## cert – Ceramide transfer protein, Drosophila melanogaster

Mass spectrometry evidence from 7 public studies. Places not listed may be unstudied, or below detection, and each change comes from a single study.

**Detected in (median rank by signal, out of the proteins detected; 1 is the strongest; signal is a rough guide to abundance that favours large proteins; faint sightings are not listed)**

midgut	no. 1600 of 2400 (1 study)
S2R+ cells	no. 2200 of 4200 (1 study)
testis	no. 2600 of 5700 (1 study)
head	no. 2800 of 5800 (2 studies, 2600 to 3000)
larva	no. 2800 of 5100 (2 studies, 2400 to 3100)
prepupa	no. 3900 of 6900 (1 study)

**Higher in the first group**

Lsp2 knockdown vs control — Drosophila melanogaster prepupae — 1.6x (n=6)